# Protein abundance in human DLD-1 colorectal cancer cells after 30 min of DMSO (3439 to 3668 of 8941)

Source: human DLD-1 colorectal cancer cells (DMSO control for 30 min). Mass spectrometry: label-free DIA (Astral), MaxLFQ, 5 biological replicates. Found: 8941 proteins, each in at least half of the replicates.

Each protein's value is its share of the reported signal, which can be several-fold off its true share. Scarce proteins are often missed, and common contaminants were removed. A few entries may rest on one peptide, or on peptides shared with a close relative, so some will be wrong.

Large ribosomal subunit protein mL48 (MRPL48): 24 ppm; PALM2-AKAP2 fusion protein (PALM2AKAP2): 24 ppm; DDB1- and CUL4-associated factor 16 (DCAF16): 24 ppm; FLYWCH family member 2 (FLYWCH2): 24 ppm; Serine hydrolase BPHL (BPHL): 24 ppm; Transcription termination factor 2 (TTF2): 24 ppm; Peptidylprolyl isomerase domain and WD repeat-containing protein 1 (PPWD1): 24 ppm; Signal-induced proliferation-associated 1-like protein 1 (SIPA1L1): 24 ppm; Set1/Ash2 histone methyltransferase complex subunit ASH2 (ASH2L): 24 ppm; Mitochondrial peptide methionine sulfoxide reductase (MSRA): 24 ppm.
SCY1-like protein 2 (SCYL2): 24 ppm; Metalloreductase STEAP3 (STEAP3): 24 ppm; DNA mismatch repair protein Msh3 (MSH3): 24 ppm; Paladin (PALD1): 24 ppm; Conserved oligomeric Golgi complex subunit 8 (COG8): 24 ppm; Ankyrin repeat domain-containing protein 17 (ANKRD17): 24 ppm; Intermembrane lipid transfer protein VPS13C (VPS13C): 24 ppm; Transmembrane protein 14C (TMEM14C): 24 ppm; Cell surface hyaluronidase CEMIP2 (CEMIP2): 24 ppm; Cell division cycle protein 16 homolog (CDC16): 24 ppm.
Nucleolar pre-ribosomal-associated protein 1 (URB1): 24 ppm; Sulfotransferase 1A3 (SULT1A3/SULT1A4): 24 ppm; Lysine-specific demethylase 3B (KDM3B): 24 ppm; COMM domain-containing protein 2 (COMMD2): 24 ppm; Golgi-associated PDZ and coiled-coil motif-containing protein (GOPC): 24 ppm; Arfaptin-2 (ARFIP2): 24 ppm; Leucine zipper protein 1 (LUZP1): 24 ppm; PRA1 family protein 2 (PRAF2): 24 ppm; Calcium-transporting ATPase type 2C member 1 (ATP2C1): 24 ppm; WW domain-containing adapter protein with coiled-coil (WAC): 24 ppm.
HCLS1-associated protein X-1 (HAX1): 24 ppm; Charged multivesicular body protein 6 (CHMP6): 24 ppm; E3 ubiquitin-protein ligase HECTD1 (HECTD1): 24 ppm; Serine/threonine-protein phosphatase 2A 56 kDa regulatory subunit epsilon isoform (PPP2R5E): 24 ppm; Autophagy-related protein 16-1 (ATG16L1): 24 ppm; CD99 antigen-like protein 2 (CD99L2): 24 ppm; Splicing factor YJU2 (YJU2): 23 ppm; Splicing factor, arginine/serine-rich 19 (SCAF1): 23 ppm; Choline/ethanolaminephosphotransferase 1 (CEPT1): 23 ppm; EPM2A-interacting protein 1 (EPM2AIP1): 23 ppm.
SWI/SNF-related matrix-associated actin-dependent regulator of chromatin subfamily A containing DEAD/H box 1 (SMARCAD1): 23 ppm; Matrix-remodeling-associated protein 7 (MXRA7): 23 ppm; Nucleotide exchange factor SIL1 (SIL1): 23 ppm; Protein Hook homolog 3 (HOOK3): 23 ppm; Upstream stimulatory factor 2 (USF2): 23 ppm; CAP-Gly domain-containing linker protein 2 (CLIP2): 23 ppm; Mediator of RNA polymerase II transcription subunit 8 (MED8): 23 ppm; General transcription factor IIH subunit 2 (GTF2H2): 23 ppm; Ras-related protein Rab-11A (RAB11A): 23 ppm; Epidermal growth factor receptor substrate 15 (EPS15): 23 ppm.
Cohesin subunit SA-2 (STAG2): 23 ppm; Chromodomain-helicase-DNA-binding protein 1 (CHD1): 23 ppm; NEDD8 ultimate buster 1 (NUB1): 23 ppm; THO complex subunit 7 (THOC7): 23 ppm; Small integral membrane protein 11 (SMIM11): 23 ppm; 5-formyltetrahydrofolate cyclo-ligase (MTHFS): 23 ppm; Syntaxin-binding protein 3 (STXBP3): 23 ppm; Cytochrome c oxidase assembly factor 4 homolog, mitochondrial (COA4): 23 ppm; Protein phosphatase 3 catalytic subunit alpha (PPP3CA): 23 ppm; Protein ELYS (AHCTF1): 23 ppm.
Acid ceramidase (ASAH1): 23 ppm; SLAIN motif-containing protein 2 (SLAIN2): 23 ppm; Coronin-7 (CORO7): 23 ppm; General transcription factor 3C polypeptide 3 (GTF3C3): 23 ppm; Cap-specific mRNA (nucleoside-2'-O-)-methyltransferase 1 (CMTR1): 23 ppm; SNARE-associated protein Snapin (SNAPIN): 23 ppm; Phosphatidylinositol 4-phosphate 3-kinase C2 domain-containing subunit alpha (PIK3C2A): 23 ppm; SH3 domain-binding protein 4 (SH3BP4): 23 ppm; DNA-directed RNA polymerase II subunit GRINL1A, isoforms 4/5 (POLR2M): 23 ppm; Deoxyhypusine synthase (DHPS): 23 ppm.
Dynein axonemal assembly factor 5 (DNAAF5): 23 ppm; U8 snoRNA-decapping enzyme (NUDT16): 23 ppm; WD repeat domain-containing protein 83 (WDR83): 23 ppm; Peroxiredoxin-like 2A (PRXL2A): 23 ppm; UBX domain-containing protein 6 (UBXN6): 23 ppm; Ragulator complex protein LAMTOR4 (LAMTOR4): 23 ppm; RWD domain-containing protein 4 (RWDD4): 23 ppm; Conserved oligomeric Golgi complex subunit 7 (COG7): 23 ppm; CLIP-associating protein 1 (CLASP1): 23 ppm; STE20/SPS1-related proline-alanine-rich protein kinase (STK39): 23 ppm.
AF4/FMR2 family member 4 (AFF4): 23 ppm; 5'-nucleotidase domain-containing protein 2 (NT5DC2): 23 ppm; CLIP-associating protein 2 (CLASP2): 23 ppm; Cytoskeleton-associated protein 2 (CKAP2): 23 ppm; Peroxisome proliferator-activated receptor delta (PPARD): 23 ppm; Exosome complex component RRP40 (EXOSC3): 23 ppm; M-phase phosphoprotein 8 (MPHOSPH8): 23 ppm; Vinexin (SORBS3): 23 ppm; UPF0598 protein C8orf82 (C8orf82): 23 ppm; CD166 antigen (ALCAM): 23 ppm.
Ragulator complex protein LAMTOR2 (LAMTOR2): 23 ppm; tRNA (guanine-N(7)-)-methyltransferase (METTL1): 23 ppm; Bifunctional polynucleotide phosphatase/kinase (PNKP): 23 ppm; tRNA (34-2'-O)-methyltransferase regulator WDR6 (WDR6): 23 ppm; FAST kinase domain-containing protein 2, mitochondrial (FASTKD2): 23 ppm; Protein FAM114A2 (FAM114A2): 23 ppm; Coiled-coil domain-containing protein 93 (CCDC93): 23 ppm; Transcription factor Sp3 (SP3): 23 ppm; Ubiquitin-protein ligase E3C (UBE3C): 23 ppm; Prenylcysteine oxidase 1-like (PCYOX1L): 23 ppm.
Gamma-tubulin complex component 4 (TUBGCP4): 23 ppm; Signal transducer and activator of transcription 2 (STAT2): 23 ppm; Kinesin-like protein KIF22 (KIF22): 23 ppm; Syntaxin-17 (STX17): 23 ppm; Kinesin light chain 3 (KLC3): 23 ppm; Acyl-coenzyme A thioesterase 2, mitochondrial (ACOT2): 23 ppm; E3 ubiquitin-protein ligase TRIM56 (TRIM56): 23 ppm; Probable aminopeptidase NPEPL1 (NPEPL1): 23 ppm; Dihydroorotate dehydrogenase (quinone), mitochondrial (DHODH): 23 ppm; Conserved oligomeric Golgi complex subunit 6 (COG6): 23 ppm.
18S rRNA (guanine-N(7))-methyltransferase (BUD23): 23 ppm; Dolichyl-diphosphooligosaccharide--protein glycosyltransferase subunit TMEM258 (TMEM258): 23 ppm; Disks large-associated protein 4 (DLGAP4): 22 ppm; E3 ubiquitin-protein ligase RBBP6 (RBBP6): 22 ppm; Golgi apparatus protein 1 (GLG1): 22 ppm; Glutathione S-transferase Mu 2 (GSTM2): 22 ppm; Vacuolar protein sorting-associated protein 26B (VPS26B): 22 ppm; Protein LTV1 homolog (LTV1): 22 ppm; Protein YIPF5 (YIPF5): 22 ppm; Endoplasmic reticulum junction formation protein lunapark (LNPK): 22 ppm.
Ubiquitin-conjugating enzyme E2 B (UBE2B): 22 ppm; U3 small nucleolar RNA-associated protein 25 homolog (UTP25): 22 ppm; Very-long-chain (3R)-3-hydroxyacyl-CoA dehydratase 2 (HACD2): 22 ppm; GTP-binding protein 1 (GTPBP1): 22 ppm; Transcription elongation factor A protein-like 4 (TCEAL4): 22 ppm; Cyclin-G-associated kinase (GAK): 22 ppm; Serine incorporator 5 (SERINC5): 22 ppm; S1 RNA-binding domain-containing protein 1 (SRBD1): 22 ppm; Epidermal growth factor receptor substrate 15-like 1 (EPS15L1): 22 ppm; Lysosomal acid lipase/cholesteryl ester hydrolase (LIPA): 22 ppm.
DNA-3-methyladenine glycosylase (MPG): 22 ppm; WD repeat-containing protein 13 (WDR13): 22 ppm; Alanine--tRNA ligase, mitochondrial (AARS2): 22 ppm; RNA-binding protein 42 (RBM42): 22 ppm; Segment polarity protein dishevelled homolog DVL-2 (DVL2): 22 ppm; Serine/threonine-protein phosphatase 6 regulatory ankyrin repeat subunit A (ANKRD28): 22 ppm; Transmembrane protein 70, mitochondrial (TMEM70): 22 ppm; All-trans-retinol 13,14-reductase (RETSAT): 22 ppm; Chromosome-associated kinesin KIF4A (KIF4A): 22 ppm; MICOS complex subunit MIC25 (CHCHD6): 22 ppm.
Glutamine amidotransferase-like class 1 domain-containing protein 1 (GATD1): 22 ppm; TIMELESS-interacting protein (TIPIN): 22 ppm; Protein disulfide-isomerase A5 (PDIA5): 22 ppm; TNF receptor-associated factor 2 (TRAF2): 22 ppm; Transmembrane protein 126A (TMEM126A): 22 ppm; A-kinase anchor protein 11 (AKAP11): 22 ppm; Cytosolic Fe-S cluster assembly factor NUBP1 (NUBP1): 22 ppm; Beta-glucuronidase (GUSB): 22 ppm; Mitochondrial ornithine transporter 1 (SLC25A15): 22 ppm; Catechol O-methyltransferase domain-containing protein 1 (COMTD1): 22 ppm.
NF-X1-type zinc finger protein NFXL1 (NFXL1): 22 ppm; Protein virilizer homolog (VIRMA): 22 ppm; FK506-binding protein 15 (FKBP15): 22 ppm; Exocyst complex component 8 (EXOC8): 22 ppm; Neurabin-2 (PPP1R9B): 22 ppm; Zinc finger CCCH domain-containing protein 18 (ZC3H18): 22 ppm; Transcription elongation factor, mitochondrial (TEFM): 22 ppm; Mitochondrial 10-formyltetrahydrofolate dehydrogenase (ALDH1L2): 22 ppm; Chromatin accessibility complex protein 1 (CHRAC1): 22 ppm; Inositol-tetrakisphosphate 1-kinase (ITPK1): 22 ppm.
Procathepsin L (CTSL): 22 ppm; Claudin domain-containing protein 1 (CLDND1): 22 ppm; Galactokinase (GALK1): 22 ppm; Vitamin K epoxide reductase complex subunit 1 (VKORC1): 22 ppm; ERI1 exoribonuclease 3 (ERI3): 22 ppm; Calcium/calmodulin-dependent protein kinase type 1 (CAMK1): 22 ppm; Malonyl-CoA-acyl carrier protein transacylase, mitochondrial (MCAT): 22 ppm; Coiled-coil and C2 domain-containing protein 1A (CC2D1A): 22 ppm; Surfeit locus protein 6 (SURF6): 22 ppm; WD repeat-containing protein 89 (WDR89): 22 ppm.
Glomulin (GLMN): 22 ppm; DNA polymerase epsilon catalytic subunit A (POLE): 22 ppm; Alpha-aminoadipic semialdehyde synthase, mitochondrial (AASS): 22 ppm; Coiled-coil domain-containing protein 22 (CCDC22): 22 ppm; Anaphase-promoting complex subunit 2 (ANAPC2): 22 ppm; SPRY domain-containing protein 4 (SPRYD4): 22 ppm; Nucleoredoxin (NXN): 22 ppm; Apolipoprotein E (APOE): 22 ppm; Glutamyl-tRNA(Gln) amidotransferase subunit C, mitochondrial (GATC): 22 ppm; TBC1 domain family member 5 (TBC1D5): 22 ppm.
Tectonin beta-propeller repeat-containing protein 1 (TECPR1): 22 ppm; OTU domain-containing protein 4 (OTUD4): 21 ppm; TOX high mobility group box family member 4 (TOX4): 21 ppm; Metastasis-associated protein MTA3 (MTA3): 21 ppm; Coiled-coil domain-containing protein 186 (CCDC186): 21 ppm; Transmembrane reductase CYB561D2 (CYB561D2): 21 ppm; Poly(A) polymerase alpha (PAPOLA): 21 ppm; Probable ATP-dependent RNA helicase DDX49 (DDX49): 21 ppm; Abasic site processing protein HMCES (HMCES): 21 ppm; CDKN2AIP N-terminal-like protein (CDKN2AIPNL): 21 ppm.
Actin nucleation-promoting factor WASL (WASL): 21 ppm; Pogo transposable element with ZNF domain (POGZ): 21 ppm; SLIT-ROBO Rho GTPase-activating protein 2 (SRGAP2): 21 ppm; Growth hormone-inducible transmembrane protein (GHITM): 21 ppm; Adenosine 5'-monophosphoramidase HINT3 (HINT3): 21 ppm; Dehydrogenase/reductase SDR family member 11 (DHRS11): 21 ppm; Zinc transporter ZIP9 (SLC39A9): 21 ppm; Lactadherin (MFGE8): 21 ppm; Epiplakin (EPPK1): 21 ppm; Nuclear factor NF-kappa-B p100 subunit (NFKB2): 21 ppm.
Sulfite oxidase, mitochondrial (SUOX): 21 ppm; Abl interactor 2 (ABI2): 21 ppm; E3 ubiquitin-protein ligase TRIM21 (TRIM21): 21 ppm; DNA-directed RNA polymerase I subunit RPA2 (POLR1B): 21 ppm; General transcription factor IIH subunit 4 (GTF2H4): 21 ppm; DnaJ homolog subfamily C member 17 (DNAJC17): 21 ppm; TBC1 domain family member 2B (TBC1D2B): 21 ppm; Ubiquitin carboxyl-terminal hydrolase 48 (USP48): 21 ppm; Serine/Arginine-related protein 53 (RSRC1): 21 ppm; mRNA cap guanine-N(7) methyltransferase (RNMT): 21 ppm.
Zinc finger protein 185 (ZNF185): 21 ppm; NADH dehydrogenase [ubiquinone] 1 alpha subcomplex subunit 3 (NDUFA3): 21 ppm; Adaptin ear-binding coat-associated protein 2 (NECAP2): 21 ppm; Propionyl-CoA carboxylase beta chain, mitochondrial (PCCB): 21 ppm; Constitutive coactivator of peroxisome proliferator-activated receptor gamma (FAM120B): 21 ppm; GPI-anchor transamidase (PIGK): 21 ppm; Tumor necrosis factor receptor superfamily member 10B (TNFRSF10B): 21 ppm; Cyclin-dependent kinase 12 (CDK12): 21 ppm; Zinc finger protein 428 (ZNF428): 21 ppm; Protein AAR2 homolog (AAR2): 21 ppm.
Derlin-2 (DERL2): 21 ppm; BRO1 domain-containing protein BROX (BROX): 21 ppm; Cyclin-K (CCNK): 21 ppm; Glutaminyl-peptide cyclotransferase-like protein (QPCTL): 21 ppm; Small EDRK-rich factor 2 (SERF2): 21 ppm; HCLS1-binding protein 3 (HS1BP3): 21 ppm; Protein SCO2 homolog, mitochondrial (SCO2): 21 ppm; Huntingtin (HTT): 21 ppm; High mobility group nucleosome-binding domain-containing protein 5 (HMGN5): 21 ppm; Thioredoxin-related transmembrane protein 4 (TMX4): 21 ppm.